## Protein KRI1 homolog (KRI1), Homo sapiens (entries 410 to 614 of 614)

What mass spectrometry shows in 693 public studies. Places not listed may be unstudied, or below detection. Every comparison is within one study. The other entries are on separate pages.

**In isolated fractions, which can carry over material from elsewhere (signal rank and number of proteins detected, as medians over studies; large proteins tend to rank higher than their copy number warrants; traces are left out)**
* Huh7 cells, nucleus  #450 of 4200 (1 study)
* H1299 cells, nuclear inclusions  #490 of 3300 (1 study)
* HEK293 cells, Sarkosyl-soluble fraction  #570 of 3300 (1 study)
* HCT116 cells, nucleus  #520 of 2700 (1 study)
* RPE1 cells, chromatin  #700 of 4600 (1 study)
* HL-60 cells, nucleus  #400 of 1300 (1 study)
* HEK293 cells, chromatin  #830 of 4500 (1 study)
* U2OS cells, chromatin  #770 of 3600 (2 studies, 750 to 790)
* MDA-MB-231 cells, nucleus  #900 of 4600 (1 study)
* fibroblasts, nucleus (Homo sapiens with Murine respirovirus)  #1100 of 6600 (1 study)
* fibroblasts, nucleus  #1100 of 6600 (1 study)
* HAP1 cells, nucleus  #700 of 2400 (1 study)
* U2OS cells, microtubule-enriched residue  #780 of 2800 (1 study)
* HEK293 cells, nucleoplasm  #910 of 3700 (2 studies, 860 to 960)
* KBM-7 cells, chromatin  #910 of 3200 (1 study)
* HEK293F cells, nucleus  #1100 of 5100 (1 study)
* HEK293T cells, microsomes  #1700 of 6400 (1 study)
* engineered vascular tissue, ECM-enriched extract (guanidine)  #2100 of 7800 (1 study)

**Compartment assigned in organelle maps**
* nucleus  U2OS cells, NCI-H1568 cells, NCI-H1975 cells, NCI-H2009 cells, NCI-H727 cells, Flp-In 293 cells, THP-1 cells, CFBE41o- cells

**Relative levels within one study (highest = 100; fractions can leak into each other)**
* HCC1187 cells 100, LCC2 cells 80, MCF7 cells 70, BT-549 cells 68, down to HCC70 cells 48
* MDA-MB-468 cells 100, MDA-MB-231 cells 76, HCC1599 cells 72, MDA-MB-453 cells 63, down to HCC2157 cells 32
* induced pluripotent stem cells 100, embryoid bodies 89, foreskin fibroblasts 50
* UT-7 cells 100, HEL92.1.7 cells 82, NB4 cells 81, KG-1a cells 43, down to OCI-AML3 cells 13
* A375 cells 100, G-361 cells 77, SK-MEL-1 cells 53, RPMI-7951 cells 48, down to SK-MEL-3 cells 16
* ALL-PO cells 100, HPB-ALL cells 73, KOPN-8 cells 65, Kasumi-10 cells 65, down to CCRF-SB cells 30
* KYSE-270 cells 100, TT cells 38, SU.86.86 cells 28, COR-L24 cells 12
* HEK293T cells 100, HCT116 cells 89, U2OS cells 52, RPE1 cells 34
* PH5CH hepatocytes 100, HuH-1 cells 76, Huh7 cells 74, HLE cells 71, down to HuH-6 cells 41
* NCI-H1975 cells 100, SK-MEL-147 cells 97, SK-MEL-2 cells 85, LPS141 cells 78, down to A431 cells 49
* MIA PaCa-2 cells 100, SW1990 cells 94, AsPC-1 cells 84, PANC-1 cells 80, down to Panc 10.05 cells 40
* PH5CM-LTb1 cells 100, PH5CH-LTm cells 96, PH5CH cells 57, HuH-1 cells 44, down to Huh-6 cells 24
* GIN31 cells 100, astrocytes 42, GIN28 cells 34, GIN8 cells 34
* OVSAHO cells 100, IGROV1 cells 57, A2780 cells 41, NIH:OVCAR-3 cells 39, down to JHOC-5 cells 25
* MOLM-16 cells 100, NOMO-1 cells 28, K562 cells 24
* fractions of HEK293T cells: microsomes 100, REEP5-positive ER membrane vesicles 47, whole 43
* fractions of HEK293T cells: microsomes 100, whole 48, SEC61b-positive ER membrane vesicles 35

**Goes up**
* thalidomide-degrader-resistant vs parental, in human A1847 ovarian cancer cells: 1.5-fold (n=4)
* colorectal cancer vs adenoma, in colorectal carcinoma tissue vs colorectal adenoma tissue: 1.6-fold (n=30)
* cysteine vs untreated, in human cultured cells: 1.5-fold (n=3)
* 5 µM FRB44 vs untreated, in patient-derived GNS166 glioma stem cells cultured as adherent neural stem cell cultures: 1.8-fold (n=4)
* heat shock vs control, in crude chromatin fraction of human HEK293 cells: 2.8-fold (n=3)
* heat shock followed by recovery vs control, in crude chromatin fraction of human HEK293 cells: 2.9-fold (n=3)
* hypoxia (1% O2, 1 week) vs normoxia (21% O2), in human HEK293 wild-type cells: 1.8-fold (n=3)
* narciclasine (24 h) vs DMSO, in human HMC3 microglial cells: 1.7-fold (n=3)
* 25 µM mitragynine (24 h) vs DMSO vehicle, in human HT-29 colorectal adenocarcinoma cells: 1.5-fold (n=5)
* 50 µM mitragynine (24 h) vs DMSO vehicle, in human HT-29 colorectal adenocarcinoma cells: 2.1-fold (n=5)
* iPSC 201B7 vs parental dermal fibroblasts, in human induced pluripotent stem cells 201B7 vs human dermal fibroblasts HDF1388 in culture: 2.1-fold (n=3)
* day 4 of differentiation vs day 0 iPSCs, in human Ff-I01 iPSCs differentiated into hepatocyte-like cells in 2D culture: 1.6-fold (n=2)
* day 7 of differentiation vs day 0 iPSCs, in human Ff-I01 iPSCs differentiated into hepatocyte-like cells in 2D culture: 2.5-fold (n=3)
* day 9 of differentiation vs day 0 iPSCs, in human Ff-I01 iPSCs differentiated into hepatocyte-like cells in 2D culture: 2.3-fold (n=3)
* day 11 of differentiation vs day 0 iPSCs, in human Ff-I01 iPSCs differentiated into hepatocyte-like cells in 2D culture: 1.5-fold (n=3)
* day 17 of differentiation vs day 0 iPSCs, in human Ff-I01 iPSCs differentiated into hepatocyte-like cells in 2D culture: 1.5-fold (n=2)
* chronic BRAF-inhibitor resistant vs parental, both DMSO-treated, in human K029A melanoma cells: 1.4-fold (n=3)
* PMA vs untreated, in SNORD91A-inactivated cells, in human K562 cells with SNORD91A gene inactivated: 1.5-fold (n=4)
* differentiation day 4 (96 h) vs proliferating myoblasts (day -1), in immortalized human KM155C25 skeletal muscle satellite cells: 1.3-fold (n=3)
* hepatocellular carcinoma tumor vs adjacent non-tumor tissue, in liver tissue from patients with hepatocellular carcinoma: 1.7-fold (n=124)
* squamous cell carcinoma vs adenocarcinoma, in early-stage non-small cell lung cancer tumours: 1.3-fold (n=32)
* co-culture with neural progenitor cells vs spheroids alone, in human MCF-7 breast cancer cells FACS-sorted from 3D spheroids: 1.4-fold (n=4)
* 3T3-L1A-derived extracellular vesicles (2 µg/ml, 48 h) vs untreated, in human MCF-7 breast cancer cells: 1.8-fold (n=9)
* MDA-MB-231 triple-negative breast cancer cells vs non-tumorigenic MCF-10A cells, in human MDA-MB-231 breast cancer cells vs human MCF-10A breast epithelial cells: 3.7-fold (n=9)
* WEHI-092 (6 h) vs DMSO, in human MDA-MB-231 breast cancer cells: 1.9-fold (n=5)
* 500 nM brequinar (7 days) vs DMSO, in human PaTu-8902 pancreatic cancer cells: 1.3-fold (n=3)
* 12 h after enzymatic dissociation vs undissociated monolayer, in human induced pluripotent stem cell-derived retinal pigment epithelium monolayers: 1.4-fold (n=3)
* 48 h after enzymatic dissociation vs undissociated monolayer, in human induced pluripotent stem cell-derived retinal pigment epithelium monolayers: 1.5-fold (n=3)

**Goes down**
* PeS-9 (4 µM, 48 h) vs DMSO vehicle, in human 22Rv1 prostate cancer cells: 2-fold (n=3)
* 22Rv1 prostate cancer cells vs benign RWPE-1 cells, both in MEM, in human 22Rv1 prostate cancer cells vs human RWPE-1 benign prostate epithelial cells: 1.6-fold (n=3)
* EBV infection (7 days) vs uninfected, in primary B cells isolated from human peripheral blood and cultured: 1.4-fold (n=3)
* EBV infection (14 days) vs uninfected, in primary B cells isolated from human peripheral blood and cultured: 1.5-fold (n=3)
* EBV infection (28 days) vs uninfected, in primary B cells isolated from human peripheral blood and cultured: 1.6-fold (n=3)
* differentiated cells vs stem cells, in differentiated epithelial cells of human colon organoids grown in vitro vs stem cells of human colon organoids grown in vitro: 1.9-fold (n=3)
* 1% O2 vs 20% O2 for 7 days, in primary human coronary artery endothelial cells cultured for 7 days: quantified only in 20% O2 (n=5)
* cortical organoids (IDMA medium) vs undifferentiated iPSCs, in 10-week cortical organoids differentiated from human induced pluripotent stem cells vs human induced pluripotent stem cells (UCLiOO017-A-1 line): quantified only in iPSC (n=3)
* WEHI-092 (10 µM, 6 h) vs DMSO, in human DLD-1 colorectal cancer cells: 1.6-fold (n=5)
* WEHI-092 (6 h) vs DMSO, in human DLD-1 colorectal adenocarcinoma cells: 1.6-fold (n=5)
* Httex1 72Q vs Httex1 16Q, in urea-soluble insoluble fraction of human HEK293 cells transfected with huntingtin exon 1 constructs: 1.6-fold (n=3)
* chronic heat stress 39 °C for 4 days vs 37 °C, Hsp90α knockout, in human HEK293T cells: 1.6-fold (n=3)
* chronic heat stress 39 °C for 4 days vs 37 °C, Hsp90β knockout, in human HEK293T cells: 1.5-fold (n=3)
* MG132 vs DMSO in complete medium, in human HEK293T cells: 1.6-fold (n=4)
* MG132 vs DMSO in cysteine-free medium, in human HEK293T cells: 2-fold (n=4)
* 14 days on 3D PDMS scaffolds vs day 0, in CD34-positive hematopoietic stem cells from mobilized peripheral blood of healthy donors, expanded in vitro: 1.9-fold (n=4)
* day 7 vs day 0 of differentiation, in human imBMEP-A immortalized bone marrow erythroid progenitor cells: 2-fold (n=8)
* Ngn2-induced neurons (18 days) vs hiPSCs, in human hiPSC-derived Ngn2-induced neurons vs human hiPSCs: 14-fold (n=2)
* day 4 vs day 0 of neuronal differentiation, in H9 human embryonic stem cells differentiating into induced neurons by NGN2 induction: 1.5-fold (n=2)
* day 6 vs day 0 of neuronal differentiation, in H9 human embryonic stem cells differentiating into induced neurons by NGN2 induction: 1.6-fold (n=2)
* day 8 vs day 0 of neuronal differentiation, in H9 human embryonic stem cells differentiating into induced neurons by NGN2 induction: 2.1-fold (n=2)
* day 10 vs day 0 of neuronal differentiation, in H9 human embryonic stem cells differentiating into induced neurons by NGN2 induction: 2.1-fold (n=2)
* day 12 vs day 0 of neuronal differentiation, in H9 human embryonic stem cells differentiating into induced neurons by NGN2 induction: 1.9-fold (n=2)
* day 7 of neuronal induction vs undifferentiated iPSCs, in human iPSC-derived cells carrying doxycycline-inducible NGN2, cultured feeder-free: 3.4-fold (n=3)
* day 14 of neuronal induction vs undifferentiated iPSCs, in human iPSC-derived cells carrying doxycycline-inducible NGN2, cultured feeder-free: 4.1-fold (n=3)
* day 60 vs day 5 of maturation, wild type, in human iPSC-derived cardiomyocytes: 6.8-fold (n=3)
* day 17 of differentiation vs day 0, in human induced pluripotent stem cells differentiated into keratinocytes in culture: 1.6-fold (n=5)
* day 7 of neuronal differentiation vs undifferentiated iPSCs, in human KOLF2.1J iPSCs differentiated into neurons in culture: 2.5-fold (n=5)
* day 10 of neuronal differentiation vs undifferentiated iPSCs, in human KOLF2.1J iPSCs differentiated into neurons in culture: 4.8-fold (n=5)
* day 14 of neuronal differentiation vs undifferentiated iPSCs, in human KOLF2.1J iPSCs differentiated into neurons in culture: 8.9-fold (n=5)
* day 21 of neuronal differentiation vs undifferentiated iPSCs, in human KOLF2.1J iPSCs differentiated into neurons in culture: 12-fold (n=5)
* day 28 of neuronal differentiation vs undifferentiated iPSCs, in human KOLF2.1J iPSCs differentiated into neurons in culture: 14-fold (n=5)
* HSV-1 (MOI 0.1, 5 days) vs mock infection, in human iPSC-derived (KOLF2.1J) neurons differentiated for 21 days: 2-fold (n=3)
* MALAT1 knockdown vs negative control, in human LM3 hepatocellular carcinoma cells: 1.5-fold (n=3)
* day 15 of differentiation vs day 0, wild type, in human LUHMES cells differentiated towards neurons in culture: 4.8-fold (n=3)
* palbociclib (7 days) vs DMSO, in serum-containing medium, in human MDA-MB-231 breast cancer cells: 1.7-fold (n=2)
* palbociclib (7 days) vs DMSO, serum-free medium for the last 24 h, in human MDA-MB-231 breast cancer cells: 1.6-fold (n=3)
* radioresistant vs parental (radiosensitive), in human MDA-MB-231 triple-negative breast cancer cells: 2.2-fold (n=3)
* day 21 neural stem cells vs day 0 iPSCs, in 3D neural stem cell spheroids derived from human SBAD2 iPSCs by neural induction vs human SBAD2 induced pluripotent stem cells: quantified only in hiPSC D0 (n=5)
* HPV8 E7 expression vs empty vector, in human N/TERT keratinocytes grown on fibronectin-coated dishes for 96 h: quantified only in Empty vector (n=6)
* DOT1L inhibitor plus EZH2 inhibitor vs DMSO, in human OCI-Ly8 diffuse large B cell lymphoma cells: 2.1-fold (n=4)
* STAU1 knockdown vs control, in human RD embryonal rhabdomyosarcoma cells: 1.7-fold (n=3)
* day 3 vs day 0 of neuronal induction, 2D culture, in human ReNcell neural stem cells differentiated into neurons: 1.6-fold (n=2)
* day 8 vs day 0 of neuronal induction, 2D culture, in human ReNcell neural stem cells differentiated into neurons: 2.4-fold (n=2)
* day 18 vs day 0 of neuronal induction, 2D culture, in human ReNcell neural stem cells differentiated into neurons: 2.2-fold (n=2)
* day 3 vs day 0 of neuronal induction, 3D culture, in human ReNcell neural stem cells differentiated into neurons: 2-fold (n=2); this study has 2 more such comparisons
* palbociclib alone (enlarged) vs palbociclib plus Torin1 for 6 days, in human RPE1 cells arrested in G1 with palbociclib: 1.3-fold (n=3)
* differentiated vs undifferentiated, wild type, in human SH-SY5Y neuroblastoma cells: 1.7-fold (n=3)
* 8 days vs 0 min of differentiation, in human pluripotent stem cells differentiating into cerebral organoids: 1.3-fold (n=4)
* PMA-differentiated M0 macrophages vs undifferentiated THP-1 monocytes, in PMA-differentiated human THP-1 macrophages vs human THP-1 cells: 1.6-fold (n=3)
* aging vs control, in human WI-38 fibroblast cells: 1.9-fold

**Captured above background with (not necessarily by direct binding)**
* anti-SND1 pull-down vs IgG, uninfected cells, in co-immunoprecipitations from human A549-ACE2 cells: 5.3-fold (n=2)
* anti-SND1 pull-down vs IgG, SARS-CoV-2 infected cells, in co-immunoprecipitations from human A549-ACE2 cells: 3.5-fold (n=2)
* CBX2 pull-down vs parental control, in nuclear extract pull-downs from human diffuse midline glioma cells: 2.5-fold (n=3)
* BirA*-ALKBH5 pull-down vs BirA* alone, in streptavidin BioID pull-downs from human HEK293 T-REx Flp-In cells: 2.2-fold (n=3)
* ADAR1 p110 wild-type bait vs GFP control bait, no interferon, in tagged-bait pull-downs from human Flp-In T-REx 293 cells: quantified only in p110 WT untreated (n=3)
* ADAR1 p150 wild-type bait vs GFP control bait, no interferon, in tagged-bait pull-downs from human Flp-In T-REx 293 cells: quantified only in p150 WT untreated (n=2)
* ADAR1 p110 wild-type bait vs GFP control bait, interferon treated, in tagged-bait pull-downs from human Flp-In T-REx 293 cells: quantified only in p110 WT IFN (n=3)
* ADAR1 p150 wild-type bait vs GFP control bait, interferon treated, in tagged-bait pull-downs from human Flp-In T-REx 293 cells: quantified only in p150 WT IFN (n=3)
* BirA-ADAR1 p110 vs BirA-GFP, both poly(I:C) treated, in BioID proximity-labeling pull-downs from human Flp-In T-REx 293 cells: quantified only in p110 poly(I:C) (n=3)
* DDX5 IP vs IgG IP, mock-infected, in anti-DDX5 immunoprecipitates from human HCT116 cells: quantified only in Mock DDX5 (n=2)
* DDX5 IP vs IgG IP, SINV-infected, in anti-DDX5 immunoprecipitates from human HCT116 cells: quantified only in SINV DDX5 (n=3)
* PTBP1 decoy oligonucleotide pull-down vs scrambled oligonucleotide pull-down, in biotinylated RNA oligonucleotide pull-downs from nuclear extract of human HEK293 cells: 4.8-fold (n=3)
* G73,74A FUBI-eS30-StHA pull-down vs HASt-GFP pull-down, in StrepTactin pull-downs from human HEK293 Flp-In T-REx cells: quantified only in G73,74A mutant (n=3)
* G74V FUBI-eS30-StHA pull-down vs HASt-GFP pull-down, in StrepTactin pull-downs from human HEK293 Flp-In T-REx cells: quantified only in G74V mutant (n=3)
* full-length RNPS1-TurboID vs NLS-TurboID control, in streptavidin pull-downs of biotinylated proteins from human HEK293 Flp-In T-REx cells expressing FLAG-TurboID constructs: quantified only in RNPS1 full-length (n=4)
* RNPS1 C-terminal deletion-TurboID vs NLS-TurboID control, in streptavidin pull-downs of biotinylated proteins from human HEK293 Flp-In T-REx cells expressing FLAG-TurboID constructs: quantified only in RNPS1 DelC (n=4)
* full-length RNPS1-UltraID vs NLS-UltraID control, in streptavidin pull-downs of biotinylated proteins from human HEK293 Flp-In T-REx cells expressing Myc-UltraID constructs: quantified only in RNPS1 full-length (n=4)
* wild-type GATAD1 pull-down vs non-induced control, in anti-FLAG pull-downs from human Flp-In T-REx HEK-293 cells expressing BirA-FLAG-GATAD1: 3.1-fold (n=3)
* GATAD1 S102P pull-down vs non-induced control, in anti-FLAG pull-downs from human Flp-In T-REx HEK-293 cells expressing BirA-FLAG-GATAD1: 2.6-fold (n=3)
* K57A-Rlig1 pull-down vs bead control, unstressed cells, in pull-downs with recombinant K57A-Rlig1 from lysates of human HEK293 Rlig1-knockout cells vs pull-downs with beads alone from lysates of human HEK293 Rlig1-knockout cells: 3.9-fold (n=3)
* AMP-Rlig1 pull-down vs bead control, menadione-treated cells, in pull-downs with recombinant AMP-Rlig1 from lysates of human HEK293 Rlig1-knockout cells vs pull-downs with beads alone from lysates of human HEK293 Rlig1-knockout cells: quantified only in AMP-Rlig1 (n=3)
* K57A-Rlig1 pull-down vs bead control, menadione-treated cells, in pull-downs with recombinant K57A-Rlig1 from lysates of human HEK293 Rlig1-knockout cells vs pull-downs with beads alone from lysates of human HEK293 Rlig1-knockout cells: quantified only in K57A-Rlig1 (n=3)
* Flag-GNL3 pull-down vs Flag vector control pull-down, in anti-Flag pull-downs from human HEK293 cells stably expressing Flag vector or Flag-GNL3: quantified only in Flag-GNL3 (n=3)
* anti-CCT3 IP vs mock IgG IP, nuclear fraction, in pull-downs from the nuclear fraction of DSP-crosslinked human HEK293-F cells: quantified only in nucleus CCT3 (n=4)
* TurboID-RNF10 (24 h) pull-down vs TurboID-eGFP (6 h induction) pull-down, in streptavidin pull-downs of biotinylated proteins from human HEK293 Flp-In cells expressing TurboID-RNF10 vs streptavidin pull-downs of biotinylated proteins from human HEK293 Flp-In cells expressing TurboID-eGFP: 2.7-fold (n=3)
* wild-type eGFP-FUS co-IP vs FLAG-eGFP control co-IP, in anti-GFP co-IPs from human HEK293T cells expressing eGFP-tagged proteins: quantified only in WT FUS (n=3)
* P525L eGFP-FUS co-IP vs FLAG-eGFP control co-IP, in anti-GFP co-IPs from human HEK293T cells expressing eGFP-tagged proteins: quantified only in P525L FUS (n=3)
* DDX21 wild-type BioID vs GFP BioID control, in BioID proximity-labeling samples from human HEK293T cells: 3.2-fold (n=3)
* FLAG-TTC30B pull-down vs untagged Cas9 control pull-down, in anti-FLAG pull-downs from human HEK293T cells: 2.3-fold (n=6)
* FLAG-TTC30B pull-down vs untagged control, in anti-FLAG pull-downs from human HEK293T cells, serum starved for 16 h: 2.1-fold (n=6)
* LCA5 pull-down vs RAF1 control pull-down, in TTC30B knockout cells, in Strep/FLAG-tag pull-downs from human HEK293T cells: 2.4-fold (n=4)
* LCA5 pull-down vs RAF1 control pull-down, in TTC30A/B double knockout cells, in Strep/FLAG-tag pull-downs from human HEK293T cells: quantified only in double-KO LCA5 (n=4)
* TRMT112-BirA* pull-down vs eGFP-BirA*, in BioID streptavidin pull-downs from human HEK293T cells: 4.2-fold (n=5)
* CEP70 CC1-2 fragment pull-down vs RAF1 control pull-down, in anti-FLAG pull-downs from human HEK293T cells transfected with N-terminal Strep-Flag-tagged constructs: quantified only in CEP70 CC1-2 (n=6)
* RPS18-9xFLAG pull-down vs parental HEK293T pull-down, in anti-FLAG pull-downs from human HEK293T cells: quantified only in RPS18 bait (n=4)
* Flag-YTHDC1 pull-down vs empty vector pull-down, in anti-FLAG pull-downs from human HEK293T cells: 4.8-fold (n=3)
* His6-Max pull-down vs His6-GFP control pull-down, in His6-tagged bait pull-downs on m-IMAC columns from human MCF-7 cell lysate: 4.9-fold (n=3, technical repeats)
* CXXC1 pull-down vs IgG control, in anti-IgG, anti-CXXC1 and anti-SETD1 immunoprecipitations from human multiple myeloma cells: quantified only in CXXC1 IP (n=4)
* EVI1 IP vs IgG IP, in 4x PLASS control cells, in anti-EVI1 immunoprecipitates from nuclear lysates of human MUTZ3 cells vs IgG control immunoprecipitates from nuclear lysates of human MUTZ3 cells: quantified only in EVI1 IP PLASS (n=3)
* EVI1 IP vs IgG IP, in 4x PLDLS cells, in anti-EVI1 immunoprecipitates from nuclear lysates of human MUTZ3 cells vs IgG control immunoprecipitates from nuclear lysates of human MUTZ3 cells: quantified only in EVI1 IP PLDLS (n=3)
* NS5 BioID vs negative control, in BioID proximity-labelled proteins from human T-REx HEK293 cells: 4.6-fold (n=4)

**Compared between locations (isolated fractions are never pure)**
* nucleus vs cytosol, resting cells, in Homo sapiens CD4+ T cells: 12-fold higher (n=3)
* nucleus vs cytoplasm in mock-infected cells, in Homo sapiens cultured cells: 170-fold higher (n=4)
* fibroblasts vs iPSCs, in Homo sapiens: 2-fold lower (n=3)
* foreskin fibroblasts vs HS980 embryonic stem cells, in Homo sapiens: 1.4-fold lower (n=3)
* nuclear vs cytoplasmic fraction, mock-infected, in Homo sapiens foreskin fibroblasts: quantified only in Nucleus mock (n=3)
* immortalized HCMEC/D3 cells vs primary HBMVEC, in Homo sapiens: 2.2-fold higher (n=3)
* nuclear fraction vs cytoplasmic fraction, in Homo sapiens HEK293F cells: 11-fold higher (n=4)
* microsomes vs cell lysate, in human HEK293T cells expressing cleavable epitope-tagged REEP5: 2.2-fold higher (n=3)
* microsomes vs cell lysate, in human HEK293T cells expressing cleavable epitope-tagged SEC61b: 2-fold higher (n=3)
* HepG2 cells vs PH5CH hepatocytes, in Homo sapiens: 2.3-fold lower (n=3)
* HT-29 cells vs iPSCs, in Homo sapiens: 1.3-fold lower (n=3)
* hiPS cells vs HEK293 cells, both carrying inducible KRAB-dCas9, in Homo sapiens: 2.4-fold lower (n=3)
* KURAMOCHI vs OVSAHO cells, in Homo sapiens: 3.3-fold lower (n=6)

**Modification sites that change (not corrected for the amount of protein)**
* K475 acetylation (Q8N9T8): MS-275 (3 µM, 24 h) vs untreated, in human HAP1 cells: 1.4-fold higher (n=3)
* K475 acetylation (Q8N9T8): HDAC3 knockout with catalytically inactive HDAC3 vs wild type, in human HAP1 cells: 1.3-fold higher (n=3)
* K582 acetylation (Q8N9T8): HDAC3 knockout with catalytically inactive HDAC3 vs wild type, in human HAP1 cells: 1.6-fold higher (n=3)
* S136 phosphorylation (Q8N9T8): CT45 siRNA vs control siRNA, untreated, in human 59M ovarian cancer cells: 1.5-fold lower (n=4)
* S136 phosphorylation (Q8N9T8): CT45 siRNA vs control siRNA, carboplatin, in human 59M ovarian cancer cells: 1.7-fold lower (n=4)
* S136 phosphorylation (Q8N9T8): activation for 6 h vs unstimulated, in human Jurkat T cells: 1.6-fold higher (n=3)
* S136 phosphorylation (Q8N9T8): DYRK1A(WT)-SFB overexpression vs parental, in human RPE-1 retinal pigment epithelial cells: 1.4-fold higher (n=4)
* S136 phosphorylation (Q8N9T8): kinase-dead DYRK1A(K188R)-SFB vs wild-type DYRK1A-SFB overexpression, in human RPE-1 retinal pigment epithelial cells: 1.4-fold lower (n=4)
* S136 phosphorylation (Q8N9T8): LB-100 (4 µM, 12 h) vs untreated, in human SW-480 colorectal adenocarcinoma cells: 1.9-fold lower (n=4)
* S150 phosphorylation (Q8N9T8): MRTX1257 (24 h) vs DMSO, in human MIA PaCa-2 pancreatic cancer cells: 2.4-fold higher (n=4)
* S171 phosphorylation (Q8N9T8): CT45 siRNA vs control siRNA, carboplatin, in human 59M ovarian cancer cells: 1.6-fold lower (n=4)
* S171 phosphorylation (Q8N9T8): cisplatin for 24 h vs untreated, V5 control cells, in human OVCAR5 ovarian cancer cells: 1.7-fold lower (n=4)
* S171 phosphorylation (Q8N9T8): cisplatin for 24 h vs untreated, V5-CT45 cells, in human OVCAR5 ovarian cancer cells: 1.9-fold lower (n=4)
* S171 phosphorylation (Q8N9T8): okadaic acid vs untreated, in human retinal pigment epithelial cells: 1.4-fold lower (n=3)
* S171 phosphorylation (Q8N9T8): DYRK1A(WT)-SFB overexpression vs parental, in human RPE-1 retinal pigment epithelial cells: 1.3-fold higher (n=4)
* S171 phosphorylation (Q8N9T8): kinase-dead DYRK1A(K188R)-SFB vs wild-type DYRK1A-SFB overexpression, in human RPE-1 retinal pigment epithelial cells: 1.4-fold lower (n=4)
* S171 phosphorylation (Q8N9T8): LB-100 (4 µM, 12 h) vs untreated, in human SW-480 colorectal adenocarcinoma cells: 1.7-fold lower (n=4)
* S309 phosphorylation (Q8N9T8): vvDD-IL2 vaccinia virus infection vs mock, in human PANC-1 pancreatic carcinoma cells: 1.6-fold lower (n=4)
* S628 phosphorylation (Q8N9T8): MRTX1257 (24 h) vs DMSO, in human NCI-H358 lung cancer cells: 1.9-fold higher (n=4)
* S628 phosphorylation (Q8N9T8): MRTX1257 (24 h) vs DMSO, in human MIA PaCa-2 pancreatic cancer cells: 1.4-fold higher (n=4)
* S628 phosphorylation (Q8N9T8): DYRK1B-SFB overexpression (doxycycline, 36 h) vs DYRK1B control line, in human RPE1 epithelial cells: 1.4-fold lower (n=2)
* S628 phosphorylation (Q8N9T8): DYRK1A(WT)-SFB overexpression vs parental, in human RPE-1 retinal pigment epithelial cells: 1.4-fold higher (n=4)
* S628 phosphorylation (Q8N9T8): kinase-dead DYRK1A(K188R)-SFB vs wild-type DYRK1A-SFB overexpression, in human RPE-1 retinal pigment epithelial cells: 1.5-fold lower (n=4)
* S628 phosphorylation (Q8N9T8): 2 µM rosiglitazone vs solvent control, in differentiated human SGBS adipocytes at day 12: 5.9-fold higher (n=4)
* S628 phosphorylation (Q8N9T8): LB-100 (4 µM, 12 h) vs untreated, in human SW-480 colorectal adenocarcinoma cells: 1.6-fold lower (n=4)
* S628 phosphorylation (Q8N9T8): MRTX1257 (24 h) vs DMSO, in human SW837 colorectal cancer cells: 1.4-fold higher (n=4)
* S628 phosphorylation (Q8N9T8): MRTX1257 (72 h) vs DMSO, in human SW837 colorectal cancer cells: 1.3-fold higher (n=4)
* S639 phosphorylation (Q8N9T8): MRTX1257 (24 h) vs DMSO, in human NCI-H358 lung cancer cells: 2.3-fold lower (n=4)
* S639 phosphorylation (Q8N9T8): 10% serum (10 min) vs untreated, in human HaCaT cells: 2.9-fold lower (n=4)
* S639 phosphorylation (Q8N9T8): kinase-dead DYRK1A(K188R)-SFB vs wild-type DYRK1A-SFB overexpression, in human RPE-1 retinal pigment epithelial cells: 1.4-fold higher (n=4)
* S639 phosphorylation (Q8N9T8): SCF (30 min) vs untreated, in human skin-derived mast cells cultured from skin: 5.2-fold higher (n=3)
* S639 phosphorylation (Q8N9T8): SCF (30 min) vs untreated, in human skin-derived mast cells cultured from foreskin tissue: 5.2-fold higher (n=3)
* S639 phosphorylation (Q8N9T8): 8 days vs 0 min of differentiation, in human pluripotent stem cells differentiating into cerebral organoids: 1.4-fold lower (n=4)
* S639 phosphorylation (Q8N9T8): LB-100 (4 µM, 12 h) vs untreated, in human SW-480 colorectal adenocarcinoma cells: 1.7-fold lower (n=4)
* S95 phosphorylation (Q8N9T8): MRTX1257 (24 h) vs DMSO, in human MIA PaCa-2 pancreatic cancer cells: 2.2-fold higher (n=4)
* T597 phosphorylation (Q8N9T8): copanlisib (24 h) vs vehicle control (24 h), in human pancreatic ductal adenocarcinoma cells: 1.6-fold lower (n=3)